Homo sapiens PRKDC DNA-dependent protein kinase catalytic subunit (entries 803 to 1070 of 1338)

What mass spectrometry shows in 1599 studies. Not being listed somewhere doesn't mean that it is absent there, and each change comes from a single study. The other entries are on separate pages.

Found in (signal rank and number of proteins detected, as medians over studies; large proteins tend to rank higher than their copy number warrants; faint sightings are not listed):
intestine; #840 of 2600 (1 study)
mature scar; #630 of 1400 (1 study)
leukocytes; #500 of 880 (1 study)
gingival crevicular fluid (Homo sapiens with microbial community); #840 of 2500 (1 study)
mature monocyte-derived dendritic cells; #1000 of 3800 (1 study)
white matter; #940 of 3100 (4 studies, 190 to 1900)
uterine fluid; #840 of 2400 (1 study)
jejunal enterocytes; #1300 of 6200 (1 study)
SNU-475 cells; #550 of 1000 (1 study)
pancreatic cancer cell lines; #1000 of 3500 (1 study)
skeletal muscle; #950 of 3000 (9 studies, middle half 700 to 1400)
appendix; #790 of 2000 (1 study)
lateral ganglionic eminence; #500 of 770 (1 study)
thrombus; #880 of 2300 (1 study)
microglia; #1600 of 7200 (1 study)
bile duct; #1200 of 4600 (1 study)
striatum; #530 of 840 (1 study)
monocyte-derived mature dendritic cells; #1100 of 3900 (1 study)
cerebellar white matter; #550 of 890 (1 study)
blood; #1100 of 3400 (1 study)
menstrual blood-derived mesenchymal stem cells; #680 of 1300 (1 study)
muscle-tendon tissue; #1000 of 3000 (1 study)
medial ganglionic eminence; #530 of 760 (1 study)
epidermis of skin equivalent; #1200 of 3700 (1 study)
adipose-derived stem cells; #1100 of 3100 (1 study)
hematopoietic stem cells; #1100 of 3500 (1 study)
mammary gland; #600 of 950 (1 study)
cerebellar cortex; #550 of 790 (1 study)
amniotic fluid cells; #1000 of 2700 (1 study)
surgical drain fluid; #810 of 1700 (1 study)
Huh7 cells (Homo sapiens with Poliovirus); #840 of 1800 (1 study)
interventricular septum; #1500 of 5400 (1 study)
frontal cortex; #1300 of 3900 (4 studies, 1100 to 1700)
blastocyst; #1600 of 5800 (1 study)
temporal cortex; #1400 of 4800 (2 studies, 1300 to 1600)
3D intestinal model; #690 of 1100 (1 study)
left ventricle myocardium; #1100 of 2700 (1 study)
subcutaneous adipose tissue; #1300 of 3900 (3 studies, 860 to 2900)
HCT-15 cells; #1600 of 5900 (2 studies, 310 to 3000)
trigeminal ganglion; #1000 of 2300 (1 study)
heart; #1500 of 4200 (3 studies, 220 to 2400)
gingiva; #850 of 1400 (1 study)
middle temporal gyrus; #1300 of 3200 (1 study)
urine; #1100 of 2300 (1 study)
soleus muscle; #1600 of 4700 (2 studies, 1100 to 2000)
occipital cortex; #1400 of 3800 (1 study)
stratum corneum; #1400 of 3500 (1 study)
sensorimotor cortex; #1300 of 3200 (1 study)
3D intestinal model (Homo sapiens with Entamoeba histolytica); #830 of 1200 (1 study)
parietal cortex; #1400 of 3700 (1 study)
HMEC-1 cells; #1400 of 3300 (1 study)
dorsolateral prefrontal cortex; #1400 of 2800 (1 study)
temporal artery; #1700 of 4200 (1 study)
Huh-7 Lunet cells; #1300 of 2700 (1 study)
melanoma tumor; #1400 of 2700 (1 study)
right ventricle myocardium; #1400 of 2600 (1 study)
infrarenal aorta; #1300 of 2300 (1 study)
occipital artery; #1800 of 4200 (1 study)
circulating osteoprogenitor cells; #1500 of 2900 (1 study)
rectal cancer; #1800 of 4000 (1 study)
brainstem; #1800 of 4000 (1 study)
amnion; #1300 of 2100 (1 study)
germinal vesicle oocytes; #2300 of 6000 (1 study)
2-cell embryo; #2300 of 6100 (1 study)
tear fluid; #1600 of 3100 (3 studies, 1600 to 1700)
motor cortex; #1600 of 3000 (1 study)
myocardium; #1600 of 2800 (1 study)
monocyte-derived mature dendritic cells (Homo sapiens with Human alphaherpesvirus 1); #1900 of 3900 (1 study)
sperm; #2200 of 5000 (5 studies, 690 to 3300)
mature monocyte-derived dendritic cells (Homo sapiens with human herpesvirus 1); #1900 of 3800 (1 study)
medulla oblongata; #1700 of 2900 (1 study)
aortic valve; #2000 of 3800 (1 study)
dental plaque (microbial community with Homo sapiens); #1700 of 2500 (1 study)
temporal lobe; #2200 of 3800 (1 study)

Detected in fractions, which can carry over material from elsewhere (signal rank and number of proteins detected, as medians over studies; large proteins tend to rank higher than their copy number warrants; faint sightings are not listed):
Huh7 cells, nucleus; #1 of 4200 (1 study)
iPSC-derived cortical neurons, insoluble fraction; #2 of 3200 (1 study)
PNT2 cells, membranes; #2 of 3000 (1 study)
metastatic melanoma tissue, extracellular vesicles; #3 of 6000 (1 study)
K562 cells, NP-40-soluble fraction; #4 of 5400 (1 study)
SK-BR-3 cells, membranes; #3 of 2500 (1 study)
SHEP21N cells, membranes; #4 of 3200 (1 study)
MOLM-13 cells, mitochondria; #4 of 2100 (1 study)
HEK293T cells, polyG inclusions; #2 of 520 (1 study)
RPE1 cells, chromatin; #6 of 4600 (1 study)
HAP1 cells, nucleus; #6 of 2400 (1 study)
fibroblasts, nucleus (Homo sapiens with Murine respirovirus); #10 of 6600 (1 study)
fibroblasts, nucleus; #10 of 6600 (1 study)
pancreatic cancer cell lines, nucleus; #7 of 2800 (1 study)
RT4 cells, amyloid fraction; #5 of 1300 (1 study)
plasma cells, cell surface; #10 of 3500 (1 study)
HEK293T cells, FUS droplets; #9 of 2400 (1 study)
KBM-7 cells, chromatin; #11 of 3200 (1 study)
BEL-1 cells, cell surface; #10 of 2300 (1 study)
HT-1197 cells, amyloid fraction; #8 of 1500 (1 study)
BV-173 cells, cell surface; #11 of 2500 (1 study)
HCT116 cells, nucleus; #14 of 3100 (4 studies, 1 to 43)
RS4;11 cells, cell surface; #13 of 2600 (1 study)
Caco-2 cells, membranes; #13 of 2600 (1 study)
HEK293 cells, soluble fraction; #17 of 4300 (1 study)
Jurkat cells, nucleus; #12 of 1900 (1 study)
Huh7 cells, cytoplasm; #21 of 5700 (1 study)
NCI-H358 tumoroids, extracellular matrix extract; #15 of 2500 (1 study)
ARH-77 cells, cell surface; #15 of 2500 (1 study)
HCT116 cells, membranes; #17 of 3100 (2 studies, 3 to 31)
MIHA cells, extracellular vesicles; #15 of 1800 (1 study)
L363 cells, cell surface; #21 of 3000 (1 study)
kidney organoids, cellular fraction; #25 of 4100 (1 study)
REH cells, nucleus; #16 of 1400 (1 study)
fetal cortex cerebroids, insoluble extracellular matrix fraction; #22 of 2500 (1 study)
HEK293T cells, extracellular vesicles; #22 of 2300 (4 studies, 17 to 75)
keratinocytes, integrin adhesion complexes; #17 of 1500 (1 study)
MCF7 cells, membrane and organelle fraction; #20 of 1800 (1 study)
U2OS cells, mitochondria; #22 of 2100 (1 study)
EBV B lymphoblastoid cells, cell surface; #26 of 2700 (1 study)
PC-3 cells, membranes; #34 of 4600 (1 study)
primary NK cells, extracellular vesicles; #21 of 1700 (1 study)
SH-SY5Y cells, cell surface; #25 of 2300 (1 study)
SEM cells, cell surface; #26 of 2400 (1 study)
angular gyrus, sarkosyl-insoluble fraction; #47 of 7500 (1 study)
H1299 cells, nuclear inclusions; #32 of 3300 (1 study)
TOM-1 cells, cell surface; #28 of 2300 (1 study)
LAPC-4 cells, extracellular vesicles; #44 of 5600 (1 study)
HEK293 cells, polysome fractions 9-10; #34 of 2900 (1 study)
kidney organoids, extracellular matrix; #39 of 3500 (1 study)
MDA-MB-231 cells, sheddome supernatant; #32 of 2100 (1 study)
RPMI 8226 cells, cell surface; #38 of 2900 (2 studies, 28 to 48)
MIA PaCa-2 cells, cell surface; #26 of 1300 (1 study)
KOPN-8 cells, cell surface; #33 of 2100 (1 study)
COLO 205 cells, extracellular vesicles; #33 of 2100 (1 study)
HEK293 cells, chromatin; #52 of 4500 (1 study)
SUP-B15 cells, cell surface; #39 of 2300 (1 study)
fibroblasts, organelles; #66 of 6700 (1 study)
Ewing sarcoma xenograft tumors, plasma membrane (Homo sapiens with Mus musculus); #35 of 1800 (1 study)
cerebral cortex, sarkosyl-insoluble fraction; #37 of 1800 (1 study)
retinal pigment epithelium, mitochondria-enriched fraction; #56 of 4100 (1 study)
HF-TERT fibroblasts, cell surface (Homo sapiens with human cytomegalovirus); #39 of 1700 (1 study)
REH cells, cell surface; #46 of 2300 (1 study)
MEG-01 cells, secretome; #47 of 2300 (1 study)
colorectal cancer cell lines, culture medium; #63 of 4100 (1 study)
MIA PaCa-2 cells, membranes; #51 of 2300 (1 study)
naive pluripotent stem cells, chromatin; #84 of 5600 (1 study)
NCI-H358 cells in decellularized lung scaffold, extracellular matrix extract (Homo sapiens with Rattus norvegicus); #61 of 3000 (1 study)
Caco-2 cells, extracellular vesicles; #47 of 1700 (1 study)
lung cancer cell lines, culture medium; #77 of 4100 (1 study)
trophectoderm stem cells, nanovesicles; #55 of 2100 (1 study)
MDA-MB-231 cells, cell surface; #26 of 450 (1 study)
fibroblasts, organelles (Homo sapiens with Murine respirovirus); #100 of 6700 (1 study)
K562 cells, extracellular vesicles; #52 of 1700 (2 studies, 26 to 78)
K562 cells, lysosomes; #78 of 3700 (1 study)
BxPC-3 cells, extracellular vesicles (Homo sapiens with Rattus norvegicus); #40 of 960 (1 study)
U2OS cells, SDS-insoluble fraction; #41 of 1000 (1 study)
HEK293 cells, nucleus; #46 of 1200 (1 study)
HEK293T cells, microsomes; #110 of 6400 (1 study)
LoVo cells, extracellular vesicles; #60 of 2000 (1 study)
K562 cells, lysosomal insoluble fraction; #82 of 3600 (1 study)
SupT1 cells, virions (Homo sapiens with Human immunodeficiency virus 1); #27 of 370 (1 study)
SW480 cells, extracellular vesicles; #63 of 2000 (1 study)
cancer-associated fibroblasts, culture medium; #93 of 4100 (1 study)
HEK293 cells, cytosol; #70 of 2200 (2 studies, 47 to 93)
HEK293 cells, nucleoplasm; #92 of 3700 (2 studies, 87 to 96)
HEK293 cells, polysome fractions 11-20; #72 of 2300 (1 study)
HCT116 cells, mitochondria; #79 of 2700 (1 study)
PANC-1 cells, cell surface; #58 of 1400 (1 study)
HBEC34-KT cells, culture medium; #110 of 5000 (1 study)
H522 cells, culture medium; #56 of 1300 (1 study)
KE-37 cells, centrosomes; #91 of 3000 (1 study)
glioblastoma cells, mitochondria-associated membranes; #140 of 7500 (1 study)
KG-1a cells, SMA-resistant membranes; #88 of 2700 (1 study)
trophectoderm stem cells, cell surface; #55 of 1000 (1 study)
SU-DHL-5 cells, chromatin; #100 of 3400 (1 study)
brain microvessels, microvessels; #73 of 1600 (1 study)
HEK293 cells, Sarkosyl-soluble fraction; #110 of 3300 (1 study)
placenta, extracellular matrix; #63 of 1100 (1 study)
HL-60 cells, nucleus; #77 of 1600 (2 studies, 42 to 110)
RPE1 cells, DNA-protein cross-links; #99 of 2200 (1 study)
HCT116 cells, cytoplasm; #120 of 3000 (2 studies, 49 to 180)
lung fibroblasts, extracellular matrix; #62 of 850 (1 study)
PC-3 cells, extracellular vesicles; #130 of 3600 (1 study)
U2OS cells, microtubule-enriched residue; #110 of 2800 (1 study)
MDS-L cells, nucleus; #100 of 2400 (1 study)
BEAS-2B cells, nucleus; #140 of 3600 (1 study)
breast adipose tissue, extracellular vesicles; #110 of 2300 (1 study)
SW1353 cells, ribosomes; #46 of 360 (1 study)
fetal cortex cerebroids, cellular CHAPS-soluble fraction; #130 of 2700 (1 study)
virions (Zaire ebolavirus with Homo sapiens); #140 of 3300 (1 study)
cerebral cortex, microvessels; #200 of 6100 (1 study)
T47D cells, mitochondria; #120 of 2100 (1 study)
HEK293F cells, nucleus; #190 of 5100 (1 study)
adipocytes, mitochondria; #130 of 2000 (1 study)
HEK293T cells, lysosomes; #150 of 2700 (1 study)
RPE-1 cells, cell-derived extracellular matrix; #110 of 1200 (1 study)
lung adenocarcinoma cell lines, membranes; #140 of 2200 (1 study)
IMR-90 cells, insoluble fraction; #270 of 7300 (1 study)
HNSCC cell lines, culture medium; #180 of 3000 (1 study)
PANC-1 cells, extracellular vesicles; #160 of 2500 (1 study)
HT-29 cells, extracellular vesicles; #160 of 2300 (1 study)
MCF7 cells, nucleus; #110 of 980 (1 study)
U2OS cells, nucleus; #170 of 2300 (2 studies, 92 to 240)
BxPC-3 cells, extracellular vesicles; #210 of 3600 (2 studies, 6 to 420)
MCF-7 cells, extracellular vesicles; #160 of 2000 (4 studies, 58 to 490)
fetal cortex cerebroids, soluble ECM fraction; #190 of 2800 (1 study)
T128 cells, cell surface; #190 of 2800 (1 study)
Jurkat cells, extracellular vesicles; #210 of 3100 (2 studies, 140 to 270)
MCF10A cells, extracellular vesicles; #120 of 1000 (1 study)
MHCC97L cells, extracellular vesicles; #140 of 1500 (1 study)
pancreatic cancer cell lines, cell surface; #230 of 3600 (1 study)
pancreatic cancer cell lines, culture medium; #210 of 2900 (2 studies, 41 to 380)
HEK293 cells, mitochondria; #230 of 3400 (5 studies, 140 to 1200)
breast fibroblasts, extracellular vesicles; #140 of 1100 (1 study)
blood plasma, depleted of abundant proteins; #190 of 2200 (3 studies, 84 to 470)
MDA-MB-231 cells, nucleus; #290 of 4600 (1 study)
U2OS cells, chromatin; #260 of 3600 (2 studies, 240 to 280)
NGP cells, plasma membrane; #320 of 5500 (1 study)
HEK293 cells, exported nanoparticle-condensate complexes; #220 of 2500 (1 study)
kidney tubulointerstitium, extracellular matrix-enriched fraction; #170 of 1500 (1 study)
fibroblasts, ribosomes; #87 of 400 (1 study)
retina, extracellular vesicles; #160 of 1300 (1 study)
LNCaP cells, extracellular vesicles; #280 of 3800 (1 study)
hippocampus, RIPA buffer extract; #290 of 4200 (1 study)
MCF-12F cells, mitochondria; #210 of 2100 (1 study)
HEK293T cells, culture medium; #180 of 1600 (1 study)
MDA-MB-231 cells, culture medium; #250 of 2800 (2 studies, 52 to 440)
liver, low-speed pellet; #280 of 3600 (1 study)
engineered vascular tissue, ECM-enriched extract (guanidine); #410 of 7800 (1 study)
U937 cells, culture medium; #220 of 2100 (1 study)
fibroblasts, mitochondria; #230 of 2300 (1 study)
brain microvascular endothelial cells, extracellular vesicles (Homo sapiens with Escherichia coli); #160 of 1200 (1 study)
Huh7 cells, polysomes (Homo sapiens with Dengue virus); #140 of 880 (1 study)
16HBE14o- cells, microvesicles; #290 of 3800 (1 study)
Man-13 embryonic stem cells, culture medium; #230 of 2300 (1 study)
Huh7 cells, polysomes; #160 of 990 (1 study)
Expi293F cells, extracellular vesicles; #270 of 2900 (1 study)
brain microvascular endothelial cells, extracellular vesicles; #240 of 2200 (2 studies, 88 to 380)
Huh7 cells, polysomes (Homo sapiens with Zika virus); #160 of 960 (1 study)
OE21 cells, culture medium; #180 of 1200 (1 study)
AMO-1 cells, cell surface; #260 of 2600 (3 studies, 13 to 380)
cerebral cortex, synaptoneurosomes; #380 of 5400 (1 study)
NCCIT cells, membranes; #300 of 3400 (1 study)
H2228 cells, culture medium; #190 of 1300 (1 study)
HCT116 cells, extracellular vesicles; #230 of 1800 (1 study)
foreskin fibroblasts, cytoplasm; #410 of 5900 (1 study)
HEK293F cells, sucrose cushion pellet; #250 of 2000 (1 study)
retina, lysis buffer extract; #370 of 4400 (1 study)
omentum, extracellular matrix; #150 of 730 (1 study)
BLaER1 cells, chromatin; #390 of 4800 (1 study)
kidney tubulointerstitium, cellular fraction; #260 of 2000 (1 study)
pancreatic stellate cells, cell surface; #240 of 1800 (1 study)
H69AR cells, membranes; #170 of 830 (1 study)
glioma cells, extracellular vesicles; #180 of 980 (1 study)
HEK293F cells, cytoplasm; #440 of 5700 (1 study)
frontal cortex, extracellular matrix; #180 of 900 (1 study)
MDA-MB-231 cells, extracellular vesicles; #250 of 1800 (3 studies, 51 to 540)
P493-6 cells, membranes; #320 of 2700 (1 study)
SW480 cells, culture medium; #280 of 2200 (1 study)
angular gyrus, Sarkosyl-soluble fraction; #390 of 4000 (1 study)
MM.1S cells, cell surface; #340 of 2900 (1 study)
A549 cells, nucleus; #250 of 1500 (1 study)
Huh7 cells, polysomes (Homo sapiens with Poliovirus); #200 of 990 (1 study)
HD-MB03 cells, nucleus; #300 of 2200 (1 study)
retina, RIPA buffer extract; #430 of 4600 (1 study)
iPSC-derived cardiac fibroblast matrix, decellularized extracellular matrix; #490 of 5700 (1 study)
SUM159PT cells, lipid droplets; #160 of 620 (1 study)
DiFi cells, extracellular nanoparticles; #240 of 1300 (1 study)
breast cancer bone metastatic cells, Dact1 condensates; #220 of 1100 (1 study)
MDA-MB-231 cells, mitochondria; #310 of 2100 (1 study)
endometrial tumor, extracellular vesicles; #200 of 900 (1 study)
MOLM-14 cells, extracellular vesicles; #370 of 2800 (1 study)
SH-SY5Y cells, mitochondria; #400 of 3000 (1 study)